## rpmB Large ribosomal subunit protein bL28, Pseudomonas aeruginosa [Q9HTN8]

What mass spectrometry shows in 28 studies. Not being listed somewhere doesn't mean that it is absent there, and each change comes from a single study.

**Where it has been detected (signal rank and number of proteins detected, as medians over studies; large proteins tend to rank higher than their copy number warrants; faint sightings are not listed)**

- cultured cells (Pseudomonas aeruginosa with Pseudomonas phage WCHPA-P1) — rank 39 of 3400 (1 study)
- cultured cells (Pseudomonas aeruginosa with Pseudomonas phage phiKZ) — rank 51 of 3000 (2 studies, 25 to 77)
- intracellular in epithelial cells (Pseudomonas aeruginosa with Homo sapiens) — rank 85 of 4200 (1 study)
- cultured cells — rank 110 of 2500 (20 studies, middle half 63 to 200)
- pellicle biofilm — rank 760 of 1800 (1 study)

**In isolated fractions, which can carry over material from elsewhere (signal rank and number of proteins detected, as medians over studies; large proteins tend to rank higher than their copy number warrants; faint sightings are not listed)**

- cultured cells, soluble fraction — rank 28 of 2200 (1 study)
- cultured cells, membranes — rank 76 of 2000 (2 studies, 63 to 90)
- cultured cells, extracellular vesicles — rank 84 of 1500 (2 studies, 45 to 120)
- cultured cells, cell surface — rank 250 of 930 (1 study)

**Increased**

- Pseudomonas aeruginosa cultured in LB medium to early stationary phase | oxaborole-resistant mutant 7 vs wild type | 1.6-fold (n=4)
- Pseudomonas aeruginosa cultured in LB medium to early stationary phase | oxaborole-resistant mutant 10 vs wild type | 1.7-fold (n=4)
- Pseudomonas aeruginosa UCBPP-PA14 cells in MOPS minimal medium | nutrient-replete growth vs 48 h nitrogen starvation | 3.8-fold (n=4)

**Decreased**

- Pseudomonas aeruginosa PA14 liquid cultures | 6 h vs 1 h of growth | 2.8-fold (n=4)
- Pseudomonas aeruginosa PA14 liquid cultures | 10 h vs 1 h of growth | 3.8-fold (n=4)